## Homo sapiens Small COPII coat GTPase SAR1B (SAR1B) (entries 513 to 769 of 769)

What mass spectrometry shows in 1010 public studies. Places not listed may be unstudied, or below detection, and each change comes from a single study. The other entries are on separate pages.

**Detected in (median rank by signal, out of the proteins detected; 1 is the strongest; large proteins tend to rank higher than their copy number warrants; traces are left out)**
- colon cancer cells — #3000 of 6100 (1 study)
- SKOV3-IP1 cells — #3100 of 6300 (1 study)
- naive pluripotent stem cells — #2500 of 4300 (1 study)
- carotid atherosclerotic plaque — #2600 of 4400 (1 study)
- MRC-5 cells — #2700 of 4700 (2 studies, 1900 to 3500)
- meninges — #2200 of 3100 (1 study)
- iPSC-derived cardiomyocyte differentiation culture — #2600 of 4400 (1 study)
- SET-2 cells — #3000 of 5900 (1 study)
- SK-BR-3 cells — #2600 of 4500 (2 studies, 1700 to 3600)
- RERF-LC-KJ cells — #2300 of 3300 (1 study)
- U937 cells — #2900 of 5400 (4 studies, 2000 to 3300)
- neuroblastoma cells — #2400 of 3800 (1 study)
- A549 cells (Homo sapiens with Human adenovirus C serotype 5) — #3000 of 5600 (1 study)
- HPAC cells — #3100 of 6100 (1 study)
- cardiac microtissue — #2300 of 3300 (1 study)
- NIH:OVCAR-3 cells — #2800 of 4900 (1 study)
- skin tumor — #3200 of 6500 (1 study)
- HaCaT cells (Homo sapiens with Human alphaherpesvirus 1) — #3100 of 5800 (1 study)
- SNU-C5 cells — #3600 of 8000 (1 study)
- GP2d cells — #3200 of 6200 (1 study)
- UT-7 cells — #3100 of 5900 (1 study)
- SU.86.86 cells — #3600 of 7900 (1 study)
- Panc 10.05 cells — #3000 of 5500 (1 study)
- OCI-AML3 cells — #2700 of 4300 (3 studies, 700 to 2900)
- JeKo-1 cells — #3000 of 5500 (1 study)
- AGS cells — #3000 of 5300 (3 studies, 2600 to 3300)
- acute myeloid leukemia cells — #2700 of 4300 (1 study)
- EOL-1 cells — #3100 of 5900 (1 study)
- honeycomb cyst airway — #2400 of 3500 (1 study)
- NALM-6 cells — #3700 of 8100 (1 study)
- HSMM-C3 cells — #2600 of 4100 (1 study)
- mature monocyte-derived dendritic cells — #2500 of 3800 (1 study)
- pericytes (Homo sapiens with Human immunodeficiency virus 1 with Severe acute respiratory syndrome coronavirus 2) — #3300 of 6500 (1 study)
- iPSC-derived cortical neurons — #2800 of 4600 (1 study)
- astrocytes — #2900 of 4800 (2 studies, 2200 to 3600)
- lentoid bodies — #3900 of 8700 (1 study)
- PL-21 cells — #3200 of 5700 (1 study)
- giant cell tumor of bone cells — #3500 of 7000 (1 study)
- urothelial tumoroids — #2600 of 3800 (1 study)
- fibroblasts (Homo sapiens with Human betaherpesvirus 5) — #3500 of 6900 (1 study)
- aortic valve — #2600 of 3800 (1 study)
- IGROV1 cells — #3000 of 5200 (1 study)
- 1BR3-hTERT cells — #3600 of 7400 (1 study)
- HFFF2 cells (Homo sapiens with Human betaherpesvirus 5) — #3500 of 6800 (1 study)
- AML blasts — #3200 of 5800 (2 studies, 3200 to 3300)
- pericytes (Homo sapiens with Severe acute respiratory syndrome coronavirus 2) — #3500 of 6500 (1 study)
- intracellular in epithelial cells (Pseudomonas aeruginosa with Homo sapiens) — #2800 of 4200 (1 study)
- ovarian carcinoma — #2900 of 4400 (1 study)
- dentate gyrus — #3000 of 4900 (1 study)
- MRC-5 cells (Homo sapiens with Simian adenovirus Y25 with Severe acute respiratory syndrome coronavirus 2) — #3300 of 5900 (1 study)
- WaGa cells (Homo sapiens with Merkel cell polyomavirus) — #2700 of 4000 (1 study)
- NB4 cells — #3400 of 6000 (1 study)
- A1847 cells — #2900 of 4400 (1 study)
- cancer cell lines — #3700 of 6900 (2 studies, 2700 to 4700)
- cervical squamous cell carcinoma cells — #3500 of 6300 (1 study)
- HL-60 cells — #3400 of 5700 (3 studies, 1900 to 3900)
- medulloblastoma tumor — #4100 of 8300 (1 study)
- PEO1 cells — #3600 of 6300 (1 study)
- CD4+CCR6+ T cells — #3200 of 5000 (1 study)
- oral squamous cell carcinoma — #3000 of 4600 (1 study)
- KG-1a cells — #3500 of 6000 (1 study)
- ARPE-19 cells — #3700 of 6600 (2 studies, 2000 to 5400)
- aortic smooth muscle cells — #3300 of 5300 (1 study)
- MOLT-4 cells — #3400 of 5600 (2 studies, 3400 to 3500)
- Huh7 cells (Homo sapiens with MERS coronavirus) — #3800 of 6900 (1 study)
- synovial membrane — #3900 of 7000 (1 study)
- prefrontal cortex — #4300 of 8500 (1 study)
- U1 cells (Homo sapiens with Human immunodeficiency virus 1) — #3800 of 6400 (1 study)
- A549-hACE2 cells — #3800 of 6700 (1 study)
- peripheral blood leukemia cells — #3600 of 5700 (2 studies)
- induced pluripotent stem cells — #4200 of 7900 (10 studies, middle half 3800 to 4400)
- MEL202 R625G-DEG cells — #4200 of 7900 (1 study)
- Flp-In T-REx 293 cells — #4300 of 8300 (1 study)
- 2-cell embryo — #3700 of 6100 (1 study)
- A549-hACE2 cells (Homo sapiens with Severe acute respiratory syndrome coronavirus 2) — #4000 of 6700 (1 study)
- metastatic pancreatic ductal adenocarcinoma tumor — #4000 of 7000 (1 study)
- iPSC-derived midbrain progenitor cells — #3900 of 6700 (1 study)
- SK-N-BE(2) cells (Homo sapiens with Human alphaherpesvirus 3) — #3600 of 5600 (1 study)
- AML cells — #3900 of 6300 (2 studies, 3800 to 4000)
- HFFF2 cells — #4000 of 6700 (1 study)
- cultured breast cell line — #4200 of 6900 (1 study)
- KG-1 cells — #3900 of 6000 (1 study)
- KM12 cells — #4100 of 6700 (1 study)
- memory T cells — #3700 of 5500 (1 study)
- THP-1 macrophages (Homo sapiens with Vaccinia virus) — #4300 of 7200 (1 study)
- proximal tubular epithelial cells — #4000 of 6400 (1 study)
- astrocytes (Homo sapiens with Human immunodeficiency virus 1 with Severe acute respiratory syndrome coronavirus 2) — #3800 of 5600 (1 study)
- CD34+ hematopoietic stem/progenitor cells — #4300 of 7000 (1 study)
- astrocytes (Homo sapiens with Severe acute respiratory syndrome coronavirus 2) — #3900 of 5600 (1 study)
- foreskin fibroblasts — #4400 of 7200 (1 study)
- RS4;11 cells — #4000 of 5800 (1 study)
- iPSC-derived neuronal cells — #4600 of 7600 (1 study)
- hESC-derived organoids — #4500 of 7200 (1 study)
- choroid plexus organoids — #4200 of 6300 (1 study)
- fibroblasts (Homo sapiens with Murine respirovirus) — #4600 of 7300 (1 study)
- white matter — #4500 of 6900 (1 study)
- MCF7 and T47D cells — #4700 of 7400 (1 study)
- GSC456 glioblastoma stem cells — #4600 of 7000 (1 study)
- kidney tubular epithelial cells — #5300 of 9200 (1 study)
- A-498 cells — #4800 of 7400 (1 study)
- embryoid bodies — #6300 of 9500 (1 study)

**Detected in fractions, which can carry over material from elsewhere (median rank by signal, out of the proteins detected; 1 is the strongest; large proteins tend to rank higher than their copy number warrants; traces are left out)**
- P493-6 cells, membranes — #180 of 2700 (1 study)
- vascular smooth muscle cells, extracellular vesicles — #270 of 3900 (1 study)
- BJ fibroblasts, protein aggregates — #180 of 1500 (1 study)
- BEAS-2B cells, cytoplasm — #340 of 3800 (1 study)
- SHEP21N cells, membranes — #310 of 3200 (1 study)
- K562 cells, lysosomal insoluble fraction — #520 of 3600 (1 study)
- brain white matter, myelin — #610 of 4600 (1 study)
- HEK293 cells, exported nanoparticle-condensate complexes — #550 of 2500 (1 study)
- HEK293F cells, cytoplasm — #890 of 5700 (1 study)
- A549 cells, late endosomes (Homo sapiens with Influenza A virus) — #1100 of 7200 (1 study)
- LAPC-4 cells, extracellular vesicles — #1200 of 5600 (1 study)
- U2OS cells, mitochondria-enriched membranes — #1000 of 3900 (1 study)
- HEK293 cells, cytosol — #1000 of 3500 (1 study)
- A549 cells, early endosomes (Homo sapiens with Influenza A virus) — #1500 of 7400 (1 study)
- 16HBE14o- cells, microvesicles — #1100 of 3800 (1 study)
- liver, microsomes — #1100 of 3800 (1 study)
- HEK293T cells, REEP5-positive ER membrane vesicles — #1100 of 3700 (1 study)
- IMR-90 cells, soluble fraction — #1500 of 7100 (1 study)
- foreskin fibroblasts, cytoplasm — #1700 of 5900 (1 study)
- IMR-90 cells, insoluble fraction — #2100 of 7300 (1 study)

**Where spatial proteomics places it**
- dense cytosol — MRC-5 cells, fibroblasts

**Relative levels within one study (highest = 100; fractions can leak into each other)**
- hepatocytes 100, hepatic stellate cells 16, liver sinusoidal endothelial cells 13, Kupffer cells 12
- foreskin fibroblasts 100, embryonic stem cells 53, embryoid bodies 51
- foreskin fibroblasts 100, embryonic stem cells 52, embryoid bodies 48
- SD-1 cells 100, MM1 cells 98, SKM-1 cells 90, SIG-M5 cells 71, down to RS4;11 cells 24
- TT cells 100, COR-L24 cells 73, KYSE-270 cells 41, SU.86.86 cells 34
- Caco-2 cells membranes 100, PNT2 cells membranes 25
- HUVEC 100, iPSC-derived endothelial cells 92, induced pluripotent stem cells 25
- adipocytes 100, white adipose tissue 43, stromal vascular fraction 14
- RPE1 cells 100, U2OS cells 77, HEK293T cells 65, HCT116 cells 56
- HuH-1 cells 100, PLC/PRF/5 cells 94, SNU-387 cells 67, SNU-182 cells 56, down to Hep3B cells 26
- SK-MEL-2 cells 100, MCF7 cells 94, BLM cells 85, A431 cells 76, down to Jurkat cells 45
- SW1990 cells 100, MIA PaCa-2 cells 47, Panc 10.05 cells 40, HPAC cells 39, down to AsPC-1 cells 12
- HuH-1 cells 100, PLC/PRF/5 cells 93, SNU-387 cells 66, PH5CM-LTb1 cells 57, down to Hep3B cells 25
- KURAMOCHI cells 100, CaOV3 cells 94, SK-OV-3 cells 88, OVSAHO cells 84, down to A2780 cells 39
- gastric tumor stroma 100, gastric tumor tissue 51, gastric tumor tissue immune cells 25
- fractions of HEK293T cells: REEP5-positive ER membrane vesicles 100, microsomes 45, whole 24

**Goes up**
- human 22Rv1 prostate cancer cells | long-term zinc treatment vs untreated | 1.5x (n=3)
- human A549-ACE2 cells | DZNep vs vehicle, SARS-CoV-2 infected | 1.6x (n=4)
- ascending colon biopsies from pediatric patients | ulcerative colitis affected area vs control | 3x (n=30)
- human ASC/TERT1 adipose-derived mesenchymal stem cells carrying an empty vector | osteogenic induction for 14 days vs growth medium (day 0), mock control cells | 3.7x (n=3)
- primary B cells isolated from human peripheral blood and cultured | EBV infection (4 days) vs uninfected | 1.6x (n=3)
- primary B cells isolated from human peripheral blood and cultured | EBV infection (7 days) vs uninfected | 1.7x (n=3)
- primary B cells isolated from human peripheral blood and cultured | EBV infection (14 days) vs uninfected | 1.8x (n=3)
- primary B cells isolated from human peripheral blood and cultured | EBV infection (28 days) vs uninfected | 1.9x (n=3)
- high-abundance-protein-depleted serum from adult humans | COVID-19 patients vs healthy controls | 1.5x (n=7)
- 10-week cortical organoids differentiated from human induced pluripotent stem cells vs human induced pluripotent stem cells (UCLiOO017-A-1 line) | cortical organoids (IDMA medium) vs undifferentiated iPSCs | 3x (n=3)
- 10-week cortical organoids differentiated from human induced pluripotent stem cells vs human induced pluripotent stem cells (UCLiOO017-A-1 line) | cortical organoids (BrainPhys medium) vs undifferentiated iPSCs | 6.9x (n=3)
- cultured human cells | covalent PIN1 inhibitor CL41 vs DMSO | 1.3x (n=2)
- cultured human cells (FamC set) | Torin plus ATR inhibitor vs Torin alone | 1.6x (n=4)
- cultured human cells (FamB set) | Torin plus ATR inhibitor vs Torin alone | 1.4x (n=4)
- cultured human cells | FBL knockdown vs scrambled control, 96 h | 1.3x (n=3)
- cultured human cells | STM METTL3 inhibitor vs DMSO | 1.4x (n=4)
- adipocytes differentiated in culture from stromal vascular fraction cells of human subcutaneous adipose tissue | rosiglitazone vs solvent control | 1.7x (n=7)
- human H460 lung cancer cells | TM9SF2 knockdown vs non-targeting shRNA control | 1.5x (n=3)
- human HCT116 colorectal cancer cells | BRG1 knockout after 8 months vs early time point | 1.3x (n=2)
- lysosomes purified from human HEK293T cells | LYSET knockout vs wild type | 3.2x (n=3)
- CD34-positive hematopoietic stem cells from mobilized peripheral blood of healthy donors, expanded in vitro | 14 days on 3D PDMS scaffolds vs day 0 | 1.8x (n=4)
- human induced pluripotent stem cells undergoing hepatogenic differentiation | day 12 of hepatogenic differentiation vs day 0 undifferentiated | 2.2x (n=4)
- human induced pluripotent stem cells undergoing hepatogenic differentiation | day 12 of HC3X differentiation vs day 0 undifferentiated | 3.9x (n=4)
- human induced pluripotent stem cells undergoing hepatogenic differentiation | day 20 of HC3X differentiation vs day 0 undifferentiated | 6.1x (n=4)
- human HL-60 acute myeloid leukemia cells | venetoclax-azacitidine resistant subline vs parental | 1.6x (n=4)
- human HT-1080 fibrosarcoma cells | elesclomol with CuCl2 vs vehicle (DMSO) | 1.4x (n=3)
- NP-40-insoluble fraction of human IMR90 lung fibroblasts | replicative senescent vs proliferative | 1.6x (n=4)
- induced hepatocytes differentiated from human iPSCs in culture vs human induced pluripotent stem cells | induced hepatocytes vs iPSCs, both control | quantified only in iHep control (n=5)
- H9 human embryonic stem cells differentiating into induced neurons by NGN2 induction | day 8 vs day 0 of neuronal differentiation | 1.4x (n=2)
- H9 human embryonic stem cells differentiating into induced neurons by NGN2 induction | day 10 vs day 0 of neuronal differentiation | 1.4x (n=2)
- human H9 embryonic stem cell-derived induced neurons at day 20 of differentiation | ATG12 knockout vs wild type | 1.5x (n=4)
- human iPSC-derived cells carrying doxycycline-inducible NGN2, cultured feeder-free | day 14 of neuronal induction vs undifferentiated iPSCs | 1.5x (n=3)
- human iPSC-derived cardiomyocytes | day 60 vs day 5 of maturation, wild type | 3.6x (n=3)
- human iPSC-derived cardiomyocytes | day 60 vs day 5 of maturation, cTnC D65A mutant | 12x (n=3)
- human iPSC-derived endothelial cells vs human induced pluripotent stem cells | iPSC-derived endothelial cells (day 21) vs undifferentiated iPSCs | 3.6x (n=3)
- human induced pluripotent stem cells differentiated into keratinocytes in culture | day 17 of differentiation vs day 0 | 2.5x (n=5)
- human Ff-I01 iPSCs differentiated into hepatocyte-like cells in 2D culture | day 13 of differentiation vs day 0 iPSCs | 1.6x (n=3)
- human Ff-I01 iPSCs differentiated into hepatocyte-like cells in 2D culture | day 17 of differentiation vs day 0 iPSCs | 4.2x (n=2)
- human Ff-I01 iPSCs differentiated into hepatocyte-like cells in 2D culture | day 21 of differentiation vs day 0 iPSCs | 8.2x (n=3)
- human jejunal enteroids derived from adult stem cells | apical-out suspension culture vs Matrigel culture, both in differentiation medium for 6 days | 1.7x (n=4)
- human JeKo-1 mantle cell lymphoma cells with CRISPR activation | CTL019 CAR-T cells (3 days) vs no CAR-T cells, non-targeting control | 1.6x (n=3)
- lysosomes isolated by Lyso-IP from human K562 CRISPRi cells (total lysosomal extract) | ATP6V1E1 knockdown vs non-targeting control | 2.5x (n=3)
- human K562 cells stably transduced with a lentiviral vector | LIN28A overexpression vs empty vector | 1.3x (n=3)
- immortalized human KM155C25 skeletal muscle satellite cells | differentiation day 4 (96 h) vs proliferating myoblasts (day -1) | 1.3x (n=3)
- fresh-frozen tumour tissue from patients with liver or bile duct cancers | hepatocellular carcinoma vs intrahepatic cholangiocarcinoma on normal liver | 4.1x (n=6)
- human LNCaP cells grown in charcoal-stripped serum medium | 10 nM R1881 vs ethanol vehicle | 2.1x (n=3)
- human MCF10A cells | TGF-β1 (10 days) vs untreated | 1.3x (n=2)
- human MDA-MB-231 breast cancer cells | NEDD4 siRNA knockdown vs control siRNA | 1.3x (n=3)
- extracellular vesicles secreted by human MOLM-14 acute myeloid leukemia cells | 100 nM crenolanib vs DMSO control | 1.8x (n=3)
- extracellular vesicles secreted by human MOLM-14 acute myeloid leukemia cells | 10 nM crenolanib plus 50 nM HPI-1 vs DMSO control | 1.5x (n=3)
- human OMM2.5 uveal melanoma cells expressing Cas9 with a doxycycline-inducible CDS2 sgRNA | doxycycline-induced CDS2 knockout vs DMSO vehicle | 1.6x (n=3)
- human high-grade serous ovarian cancer cells | BCL2 inhibitor (72 h) vs DMSO | 1.6x (n=3)
- human pancreatic ductal adenocarcinoma cells | JWJ-01-306 (5 days) vs DMSO | 1.6x (n=3)
- human pancreatic ductal adenocarcinoma cells | sotorasib plus JWJ-01-306 vs sotorasib alone (5 days) | 1.6x (n=3)
- pancreatic cells differentiated in vitro from human embryonic stem cell line HUES8 | day 59 duct-like organoids vs day 13 pancreatic progenitors | 1.7x (n=3)
- human ReNcell neural stem cells differentiated into neurons | day 8 vs day 0 of neuronal induction, 3D culture | 1.4x (n=2)
- human ReNcell neural stem cells differentiated into neurons | day 18 vs day 0 of neuronal induction, 3D culture | 1.7x (n=2)
- human RPE1 cells arrested in G1 with palbociclib | palbociclib alone (enlarged) vs palbociclib plus Torin1 for 6 days | 1.5x (n=3)
- human SH-SY5Y neuroblastoma cells | retinoic acid in 10% FBS for 6 days vs undifferentiated | 2.1x (n=3)
- human SH-SY5Y neuroblastoma cells | retinoic acid then retinoic acid plus TPA in 10% FBS for 6 days vs undifferentiated | 2.5x (n=3)
- human SH-SY5Y neuroblastoma cells | retinoic acid in 3% FBS for 6 days vs undifferentiated | 2.5x (n=3)
- human SH-SY5Y neuroblastoma cells | retinoic acid then retinoic acid plus TPA in 3% FBS for 6 days vs undifferentiated | 1.9x (n=3)
- formalin-fixed paraffin-embedded testis biopsies from men with azoospermia | Sertoli cell only syndrome vs obstructive azoospermia with normal spermatogenesis | 3.6x (n=9)
- human THP-1 monocytic cells | 40 nM bis-HTE-dd-cGAMP for 18 h vs untreated | 1.7x (n=4)
- human VCaP prostate cancer cells after 2 days in hormone-deprived medium | 1 nM R1881 for 28 h vs DMSO | 2x (n=3)

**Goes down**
- human 22Rv1 prostate cancer cells vs human RWPE-1 benign prostate epithelial cells | 22Rv1 prostate cancer cells vs benign RWPE-1 cells, both in MEM | 1.7x (n=3)
- human A549 cells | NS1 G184R vs NS1 G184 virus (dsRNA-binding mutant, F103/M106 background) | quantified only in dsRBD mutant FM G184 (n=6)
- cultured human cells (FamC set) | Torin vs DMSO | 1.8x (n=4)
- cultured human cells (FamB set) | Torin vs DMSO | 1.6x (n=4)
- hepatic progenitor cells (day 9 of differentiation) derived from human embryonic stem cells | HNF4A DNA-binding domain deletion vs wild type, at day 9 | 1.7x (n=4)
- human HT-29 colorectal adenocarcinoma cells | 25 µM mitragynine (24 h) vs DMSO vehicle | 1.6x (n=5)
- human HT-29 colorectal adenocarcinoma cells | 50 µM mitragynine (24 h) vs DMSO vehicle | quantified only in vehicle control (n=5)
- day-12 induced neurons derived from human H9 embryonic stem cells | Torin vs untreated, in quintuple ER-phagy receptor knockout | 1.3x (n=3)
- human induced pluripotent stem cells 201B7 vs human dermal fibroblasts HDF1388 in culture | iPSC 201B7 vs parental dermal fibroblasts | 2.7x (n=3)
- human induced pluripotent stem cells differentiated into keratinocytes in culture | passage 0 vs day 17 of differentiation | 1.6x (n=5)
- human K562 cells with SNORD91A gene inactivated | PMA vs untreated, in SNORD91A-inactivated cells | 1.6x (n=4)
- liver tissue from patients with hepatocellular carcinoma | hepatocellular carcinoma tumor vs adjacent non-tumor tissue | 1.9x (n=124)
- formalin-fixed paraffin-embedded liver tissue from patients with hepatocellular carcinoma | lymphocyte-rich hepatocellular carcinoma vs adjacent normal tissue | 1.5x (n=13)
- RIPA-soluble protein fraction of human liver tissue | severe alcohol-related hepatitis vs healthy liver | 1.9x (n=11)
- primary non-small cell lung tumours from patients | squamous cell carcinoma vs adenocarcinoma | 1.6x (n=24)
- human MDA-MB-231 breast cancer cells vs human MCF-10A breast epithelial cells | MDA-MB-231 triple-negative breast cancer cells vs non-tumorigenic MCF-10A cells | 1.5x (n=9)
- immortalized human skeletal muscle cells (7304.1 line) in differentiation medium vs immortalized human skeletal muscle cells (7304.1 line) in proliferation medium | differentiation medium vs proliferation medium | 1.9x (n=3)
- formalin-fixed paraffin-embedded pancreas tissue from people | acinar cell carcinoma vs normal | 1.6x (n=9)
- formalin-fixed paraffin-embedded pancreas tissue from people | pancreatoblastoma vs normal | 3.1x (n=9)
- formalin-fixed paraffin-embedded pancreas tissue from people | pancreatic ductal adenocarcinoma vs normal | 2.5x (n=9)
- formalin-fixed paraffin-embedded pancreas tissue from people | pancreatoblastoma vs acinar cell carcinoma | 2x (n=10)
- human PaTu-8902 pancreatic cancer cells | 500 nM brequinar (7 days) vs DMSO | 1.4x (n=3)
- human PC3 prostate cancer cells vs human RWPE-1 benign prostate epithelial cells | PC3 prostate cancer cells vs benign RWPE-1 cells, both in MEM | 2.1x (n=3)
- human THP-1 cells | Semliki Forest virus infection vs mock | 1.8x (n=4)
- PMA-differentiated human THP-1 macrophages | MVA infection (12 h) vs mock-infected (12 h) | 1.5x (n=2)
- PMA-differentiated human THP-1 macrophages | MVA infection with cytosine arabinoside (12 h) vs mock-infected (12 h) | 1.6x (n=2)
- human U251 glioblastoma cells under continuous temozolomide treatment | temozolomide for 6 days vs untreated | 1.6x (n=5)

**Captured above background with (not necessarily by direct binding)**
- streptavidin pull-downs of biotinylated proteins from human cells expressing TurboID constructs | TurboID-KCNK3 pull-down vs YFP or empty-vector control | quantified only in TurboID-KCNK3 (n=4)
- streptavidin pull-downs of biotinylated proteins from human HEK293 cells | TurboID-CFTR WT pull-down vs non-transfected cells | quantified only in TurboID-CFTR WT (n=4)
- APEX2 proximity-labelling streptavidin pull-downs from human HEK293 Flp-In T-REx cells | APEX2-ULK1 vs APEX2 alone, both with FIP200 siRNA | 2.7x (n=3)
- streptavidin pull-downs of biotinylated proteins from human HEK293T cells | split TurboID tau repeat domain proximity labeling vs mock transfection | quantified only in split TurboID TauRD (n=6)
- streptavidin pull-downs from a human pancreatic cell line (KP4, Suit-2 or h6c7) expressing BirA* constructs | BirA*-KRasG12V pull-down vs BirA* alone, cells on plastic dishes | quantified only in KRas plastic (n=3)
- GFP-Trap pull-downs from transfected human RPE-1 cells | LAMTOR1-GFP pull-down vs GFP alone, in USP32 wild-type cells | quantified only in USP32 WT (n=3)
- BioID proximity-labelled proteins from human T-REx HEK293 cells | Env BioID vs negative control | 8x (n=4)
- BioID proximity-labelled proteins from human T-REx HEK293 cells | NS2A BioID vs negative control | 12x (n=3)
- BioID proximity-labelled proteins from human T-REx HEK293 cells | NS2B BioID vs negative control | 9.6x (n=4)
- BioID proximity-labelled proteins from human T-REx HEK293 cells | NS4A BioID vs negative control | 29x (n=4)
- BioID proximity-labelled proteins from human T-REx HEK293 cells | NS4B BioID vs negative control | 8.1x (n=4)

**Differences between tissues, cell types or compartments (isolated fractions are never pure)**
- Homo sapiens A549 cells | late vs early endosomes, infected without amphotericin B | 1.5x higher (n=3)
- Homo sapiens | primary adipocytes vs stromal vascular fraction | 7.3x higher (n=7)
- Homo sapiens | cultured fibroblasts vs cultured keratinocytes | 2.8x higher (n=5)
- Homo sapiens | foreskin fibroblasts vs H9 embryonic stem cells | 1.9x higher (n=3)
- Homo sapiens | foreskin fibroblasts vs HS980 embryonic stem cells | 1.9x higher (n=3)
- Homo sapiens foreskin fibroblasts | nuclear vs cytoplasmic fraction, mock-infected | 5.1x lower (n=3)
- Homo sapiens | tumor cell regions vs cancer-associated fibroblast regions | 1.9x lower (n=3)
- Homo sapiens | HCT116 vs HCT15 cells, both with BSA vehicle | 1.7x lower (n=6)
- Homo sapiens HEK293F cells | nuclear fraction vs cytoplasmic fraction | 6.1x lower (n=4)
- human HEK293T cells expressing cleavable epitope-tagged REEP5 | microsomes vs cell lysate | 1.6x higher (n=3)
- Homo sapiens | hepatic stellate cells vs hepatocytes | 5.6x lower (n=3)
- Homo sapiens | HUVECs vs iPSCs | 3x higher (n=3)
- Homo sapiens | KURAMOCHI vs NIHOVCAR3 cells | 1.8x higher (n=6)
- Homo sapiens | liver sinusoidal endothelial cells vs hepatocytes | 7x lower (n=3)
- Homo sapiens | MCF-7 vs HEK293 cells | 1.8x higher (n=3)
- Homo sapiens | whole adipose tissue vs stromal vascular fraction | 3.3x higher (n=7)